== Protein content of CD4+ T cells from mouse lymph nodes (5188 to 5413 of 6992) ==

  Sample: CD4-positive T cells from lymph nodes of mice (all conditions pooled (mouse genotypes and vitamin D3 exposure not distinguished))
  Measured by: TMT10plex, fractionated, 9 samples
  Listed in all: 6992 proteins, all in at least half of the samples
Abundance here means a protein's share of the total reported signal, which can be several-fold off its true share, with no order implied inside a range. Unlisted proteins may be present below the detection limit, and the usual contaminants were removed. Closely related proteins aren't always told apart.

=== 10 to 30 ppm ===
Abl interactor 2 (Abi2) [P62484]; ArfGAP with dual PH domains 1 (Adap1) [E9PY16]; Probable inactive tRNA-specific adenosine deaminase-like protein 3 (Adat3) [Q6PAT0]; Transcription factor Gibbin (Ahdc1) [Q6PAL7]; Alpha-ketoglutarate-dependent dioxygenase alkB homolog 3 (Alkbh3) [Q8K1E6]; Alpha-ketoglutarate-dependent dioxygenase alkB homolog 4 (Alkbh4) [Q9D8F1]; Alpha-methylacyl-CoA racemase (Amacr) [O09174]; ADP-ribosylation factor-like protein 5A (Arl5a/Arl5b) [Q80ZU0]; Armadillo-like helical domain-containing protein 3 (Armh3) [Q6PD19]; Calcium-transporting ATPase type 2C member 1 (Atp2c1) [Q80XR2]; Copper-transporting ATPase 1 (Atp7a) [Q64430]; ATP synthase mitochondrial F1 complex assembly factor 2 (Atpaf2) [Q91YY4]; ATR-interacting protein (Atrip) [Q8BMG1]; Bcl-2 homologous antagonist/killer (Bak1) [O08734]; Ubiquitin carboxyl-terminal hydrolase BAP1 (Bap1) [Q99PU7].
Bridge-like lipid transfer protein family member 2 (Bltp2) [Q5SYL3]; Serine/threonine-protein kinase B-raf (Braf) [P28028]; Bromodomain and WD repeat-containing protein 1 (Brwd1) [Q921C3]; Bone marrow stromal antigen 2 (Bst2) [Q8R2Q8]; Mitotic checkpoint serine/threonine-protein kinase BUB1 (Bub1) [O08901]; Carbonic anhydrase 2 (Ca2) [P00920]; Calcitonin gene-related peptide type 1 receptor (Calcrl) [Q9R1W5]; F-actin-uncapping protein LRRC16A (Carmil1) [Q6EDY6]; Coiled-coil domain-containing protein 69 (Ccdc69) [Q3TCJ8]; Cerebral cavernous malformations protein 2 homolog (Ccm2) [Q8K2Y9]; Leukocyte antigen CD37 (Cd37) [Q61470]; CCAAT/enhancer-binding protein beta (Cebpb) [P28033]; Centromere protein P (Cenpp) [Q9CZ92]; Centromere protein Q (Cenpq) [Q9CPQ5]; Centromere protein T (Cenpt) [Q3TJM4].
Centromere protein U (Cenpu) [Q8C4M7]; Centrosomal protein of 162 kDa (Cep162) [Q6ZQ06]; Cytosolic iron-sulfur assembly component 2A (Ciao2a) [Q9DCL2]; Protein canopy homolog 4 (Cnpy4) [Q8BQ47]; Ubiquinone biosynthesis protein COQ4 homolog, mitochondrial (Coq4) [Q8BGB8]; Ubiquinone biosynthesis monooxygenase COQ6, mitochondrial (Coq6) [Q8R1S0]; Di-N-acetylchitobiase (Ctbs) [Q8R242]; Cytohesin-4 (Cyth4) [Q80YW0]; Derlin-1 (Derl1) [Q99J56]; Dehydrogenase/reductase SDR family member 13 (Dhrs13) [Q5SS80]; DnaJ homolog subfamily B member 4 (Dnajb4) [Q9D832]; Dedicator of cytokinesis protein 9 (Dock9) [Q8BIK4]; Dipeptidyl peptidase 8 (Dpp8) [Q80YA7]; Eukaryotic elongation factor 2 kinase (Eef2k) [O08796]; E3 SUMO-protein ligase EGR2 (Egr2) [P08152].
ETS-related transcription factor Elf-2 (Elf2) [Q9JHC9]; Very long chain fatty acid elongase 1 (Elovl1) [Q9JLJ5]; Elongator complex protein 5 (Elp5) [Q99L85]; Structure-specific endonuclease subunit EME1 (Eme1) [Q8BJW7]; Protein EURL homolog (Eurl) [Q9D7G4]; Exostosin-2 (Ext2) [P70428]; Acyl-CoA 6-desaturase (Fads2) [Q9Z0R9]; Protein FAM185A (Fam185a) [Q7TPD2]; Protein FAM193A (Fam193a) [Q8CGI1]; Phenylalanine--tRNA ligase, mitochondrial (Fars2) [Q99M01]; FERRY endosomal RAB5 effector complex subunit 3 (Ferry3) [Q91YN0]; Fibrinogen alpha chain (Fga) [E9PV24]; Acidic fibroblast growth factor intracellular-binding protein (Fibp) [Q9JI19]; Ketosamine-3-kinase (Fn3krp) [Q8K274]; Folliculin-interacting protein 1 (Fnip1) [Q68FD7].
Gbp11 [A0A0A6YX51]; Flap endonuclease GEN homolog 1 (Gen1) [Q8BMI4]; DNA replication complex GINS protein PSF2 (Gins2) [Q9D600]; Guanine nucleotide-binding protein G(q) subunit alpha (Gnaq) [P21279]; Guanine nucleotide-binding protein subunit beta-4 (Gnb4) [P29387]; Golgi integral membrane protein 4 (Golim4) [Q8BXA1]; Platelet glycoprotein Ib beta chain (Gp1bb) [P56400]; Glutathione S-transferase A4 (Gsta4) [P24472]; Putative GTP-binding protein 6 (Gtpbp6) [Q3U6U5]; GDNF-inducible zinc finger protein 1 (Gzf1) [Q4VBD9]; 2-hydroxyacyl-CoA lyase 1 (Hacl1) [Q9QXE0]; Serine/threonine-protein kinase haspin (Haspin) [Q9Z0R0]; Helicase POLQ-like (Helq) [Q2VPA6]; Protein HEXIM2 (Hexim2) [Q3TVI4]; Estradiol 17-beta-dehydrogenase 11 (Hsd17b11/Hsd17b13) [Q9EQ06].
Huntingtin-interacting protein K (Hypk) [Q9CR41]; Gamma-interferon-inducible lysosomal thiol reductase (Ifi30) [Q9ESY9]; Zinc finger protein Helios (Ikzf2) [P81183]; SOSS complex subunit C (Inip) [Q3TXT3]; INO80 complex subunit C (Ino80c) [Q8BHA0]; Inositol-tetrakisphosphate 1-kinase (Itpk1) [Q8BYN3]; Kelch repeat and BTB domain-containing protein 2 (Kbtbd2) [G3X9X1]; BTB/POZ domain-containing adapter for CUL3-mediated RhoA degradation protein 3 (Kctd10) [Q922M3]; Alpha-ketoglutarate dehydrogenase component 4 (Kgd4) [Q9CQX8]; Kinesin-like protein KIF1B (Kif1b) [Q60575]; Kelch-like protein 25 (Klhl25) [Q8R2P1]; Lethal(2) giant larvae protein homolog 1 (Llgl1) [Q80Y17]; Lipoma-preferred partner homolog (Lpp) [Q8BFW7]; Leucine-rich repeat protein 1 (Lrr1) [D3YY91]; U6 snRNA-associated Sm-like protein LSm1 (Lsm1) [Q8VC85].
Epididymis-specific alpha-mannosidase (Man2b2) [O54782]; Chromatin modification-related protein MEAF6 (Meaf6) [Q2VPQ9]; Methylated-DNA--protein-cysteine methyltransferase (Mgmt) [P26187]; MICAL-like protein 1 (Micall1) [Q8BGT6]; Migration and invasion enhancer 1 (Mien1) [Q9CQ86]; Protein MIS12 homolog (Mis12) [Q9CY25]; Malonyl-CoA decarboxylase, mitochondrial (Mlycd) [Q99J39]; Large ribosomal subunit protein bL34m (Mrpl34) [Q99N91]; Large ribosomal subunit protein mL52 (Mrpl52) [Q9D0Y8]; Small ribosomal subunit protein uS11m (Mrps11) [Q9DCA2]; Chandra protein (Ms4a4b) [Q9ES61]; Cytochrome c oxidase subunit 1 (Mtco1) [P00397]; NADH-ubiquinone oxidoreductase chain 1 (Mtnd1) [P03888]; Peptide chain release factor 1-like, mitochondrial (Mtrf1l) [Q8BJU9]; NEDD4-binding protein 2-like 2 (N4bp2l2) [Q8JZS6].
NAD kinase (Nadk) [P58058]; Nuclear prelamin A recognition factor (Narf) [Q9CYQ7]; Neutrophil cytosol factor 2 (Ncf2) [O70145]; NADH dehydrogenase [ubiquinone] 1 alpha subcomplex subunit 11 (Ndufa11) [Q9D8B4]; E3 ubiquitin-protein ligase NEDD4-like (Nedd4l) [Q8CFI0]; Endonuclease 8-like 1 (Neil1) [Q8K4Q6]; NFATC2-interacting protein (Nfatc2ip) [O09130]; Nuclear factor of activated T-cells, cytoplasmic 3 (Nfatc3) [P97305]; NFU1 iron-sulfur cluster scaffold homolog, mitochondrial (Nfu1) [Q9QZ23]; NKAP domain containing 1 (Nkapd1) [E9PUQ3]; NOP protein chaperone 1 (Nopchap1) [Q9CX66]; Nuclear receptor-binding factor 2 (Nrbf2) [Q8VCQ3]; Protein FAN (Nsmaf) [O35242]; Iron-sulfur cluster transfer protein NUBPL (Nubpl) [Q9CWD8]; Centriole and centriolar satellite protein OFD1 (Ofd1) [Q80Z25].
Prolyl 3-hydroxylase 1 (P3h1) [Q3V1T4]; Protein mono-ADP-ribosyltransferase PARP8 (Parp8) [Q3UD82]; POZ (BTB) and AT hook-containing zinc finger 1 (Patz1) [Q5NBY9]; Polycomb group RING finger protein 5 (Pcgf5) [Q3UK78]; Protein-L-isoaspartate O-methyltransferase domain-containing protein 1 (Pcmtd1) [P59913]; Prenylcysteine oxidase 1-like (Pcyox1l) [Q8C7K6]; Peptide deformylase, mitochondrial (Pdf) [S4R2K0]; Phosphatidylinositol 4,5-bisphosphate 3-kinase catalytic subunit beta isoform (Pik3cb) [Q8BTI9]; Protein PIMREG (Pimreg) [Q8BFY7]; Phosphatidylserine decarboxylase proenzyme, mitochondrial (Pisd) [Q8BSF4]; PLAGL2 (Plagl2) [Q925T4]; DNA polymerase subunit gamma-1 (Polg) [P54099]; DNA-directed RNA polymerase II subunit RPB9 (Polr2i) [P60898]; Serum paraoxonase/lactonase 3 (Pon3) [Q62087]; POU domain, class 2, transcription factor 1 (Pou2f1) [P25425].
Protein phosphatase 1D (Ppm1d) [Q9QZ67]; RelA-associated inhibitor (Ppp1r13l) [Q5I1X5]; Major prion protein (Prnp) [P04925]; Proline dehydrogenase 1, mitochondrial (Prodh) [Q9WU79]; Proline and serine-rich protein 1 (Proser1) [Q5PRE5]; Tyrosine-protein phosphatase non-receptor type 9 (Ptpn9) [O35239]; Pygopus 2 (Pygo2) [Q80V76]; UPF0711 protein C18orf21 homolog (Q5XFZ0); Ester hydrolase C11orf54 homolog (Q91V76); Ras-related protein Rab-19 (Rab19) [P35294]; DNA repair and recombination protein RAD54-like (Rad54l) [P70270]; CRK SH3-binding GNRP (Rapgef1) [Q3UHC1]; RAS guanyl-releasing protein 1 (Rasgrp1) [Q9Z1S3]; Ribokinase (Rbks) [Q8R1Q9]; Required for excision 1-B domain-containing protein (Rex1bd) [Q9CYZ6].
Riboflavin kinase (Rfk) [Q8CFV9]; Regulatory factor X-associated protein (Rfxap) [Q8VCG9]; Regulator of G-protein signaling 1 (Rgs1) [Q9JL25]; E3 ubiquitin-protein ligase RNF10 (Rnf10) [Q3UIW5]; Putative RNA polymerase II subunit B1 CTD phosphatase Rpap2 (Rpap2) [Q8VC34]; Ribonuclease P protein subunit p14 (Rpp14) [Q9CQH8]; Ribosomal protein S6 kinase alpha-5 (Rps6ka5) [Q8C050]; Pseudouridylate synthase RPUSD4, mitochondrial (Rpusd4) [Q9CWX4]; Ribosomal RNA processing protein 36 homolog (Rrp36) [Q3UFY0]; Sodium channel modifier 1 (Scnm1) [Q8K136]; SEC14-like protein 1 (Sec14l1) [A8Y5H7]; E3 ubiquitin-protein ligase SH3RF1 (Sh3rf1) [Q69ZI1]; Sharpin (Sharpin) [Q91WA6]; SKA complex subunit 2 (Ska2) [Q9CR46]; Src-like-adapter (Sla) [Q60898].
Solute carrier family 12 member 6 (Slc12a6) [Q924N4]; Neutral amino acid transporter A (Slc1a4) [O35874]; Mitochondrial outer membrane protein SLC25A46 (Slc25a46) [Q9CQS4]; Zinc transporter 7 (Slc30a7) [Q9JKN1]; Metal cation symporter ZIP14 (Slc39a14) [Q75N73]; Probable RNA polymerase II nuclear localization protein SLC7A6OS (Slc7a6os) [Q7TPE5]; SNARE-associated protein Snapin (Snapin) [Q9Z266]; Sterol O-acyltransferase 2 (Soat2) [O88908]; Spatacsin (Spg11) [Q3UHA3]; Sphingosine kinase 2 (Sphk2) [Q9JIA7]; Spindlin-4 (Spin4) [Q8K1L2]; Serum response factor (Srf) [Q9JM73]; SLIT-ROBO Rho GTPase-activating protein 3 (Srgap3) [Q812A2]; Protein SSXT (Ss18) [Q62280]; StAR-related lipid transfer protein 5 (Stard5) [Q9EPQ7].
Serine/threonine-protein kinase 3 (Stk3) [Q9JI10]; STE20-related kinase adapter protein alpha (Strada) [Q3UUJ4]; Syntaxin-16 (Stx16) [Q8BVI5]; Synaptopodin (Synpo) [Q8CC35]; Transcription initiation factor TFIID subunit 3 (Taf3) [Q5HZG4]; T-cell activation Rho GTPase-activating protein (Tagap/Tagap1) [B2RWW0]; TBC1 domain family member 31 (Tbc1d31) [Q6NXY1]; G/T mismatch-specific thymine DNA glycosylase (Tdg) [P56581]; Trans-Golgi network integral membrane protein 1 (Tgoln1/Tgoln2) [Q62313]; Fructose-2,6-bisphosphatase TIGAR (Tigar) [Q8BZA9]; Tigger transposable element-derived protein 2 (Tigd2) [Q0VBL1]; Mitochondrial import inner membrane translocase subunit Tim29 (Timm29) [Q8BGX2]; Thymidine kinase, cytosolic (Tk1) [P04184]; Transmembrane channel-like protein 8 (Tmc8) [Q7TN58]; Transmembrane and coiled-coil domain-containing protein 4 (Tmco4) [Q91WU4].
Transmembrane protein 168 (Tmem168) [Q91VX9]; Transmembrane protein 41B (Tmem41b) [Q8K1A5]; Tensin-1 (Tns1) [E9Q0S6]; Mitochondrial import receptor subunit TOM6 homolog (Tomm6) [Q9CQN3]; Thymocyte selection-associated high mobility group box protein TOX (Tox) [Q66JW3]; Cellular tumor antigen p53 (Tp53) [P02340]; Tumor protein p63-regulated gene 1-like protein (Tprg1l) [Q9DBS2]; TraB domain-containing protein (Trabd) [Q99JY4]; Tripartite motif-containing protein 30A (Trim30a) [P15533]; Transient receptor potential cation channel subfamily M member 7 (Trpm7) [Q923J1]; tRNA-splicing endonuclease subunit Sen34 (Tsen34) [Q8BMZ5]; Tetraspanin-14 (Tspan14) [Q8QZY6]; Testis-specific Y-encoded-like protein 1 (Tspyl1) [O88852]; Tubby-related protein 3 (Tulp3) [O88413]; Ubiquitin-associated domain-containing protein 2 (Ubac2) [Q8R1K1].
Ubiquitin-protein ligase E3B (Ube3b) [Q9ES34]; Ubiquinol-cytochrome c reductase complex assembly factor 2 (Uqcc2) [Q9CQY6]; Guanine nucleotide exchange factor VAV2 (Vav2) [Q60992]; von Hippel-Lindau disease tumor suppressor (Vhl) [P40338]; Vacuolar ATPase assembly protein VMA12 (Vma12) [Q5SYH2]; Vacuolar ATPase assembly integral membrane protein Vma21 (Vma21) [Q78T54]; Vacuolar protein sorting-associated protein 37A (Vps37a) [Q8CHS8]; WD repeat domain-containing protein 83 (Wdr83) [Q9DAJ4]; Winged helix repair factor 1 (Whr1) [Q9JHN8]; XIAP-associated factor 1 (Xaf1) [Q5NBU8]; Zinc finger and BTB domain-containing protein 7A (Zbtb7a) [O88939]; Zinc finger protein 869 (Zfp869) [Q9DC47]; Zinc finger protein 960 (Zfp960) [L7N267]; Zinc finger FYVE domain-containing protein 1 (Zfyve1) [Q810J8]; Zinc finger FYVE domain-containing protein 26 (Zfyve26) [Q5DU37].
Zinc finger protein 277 (Znf277) [E9Q6D6].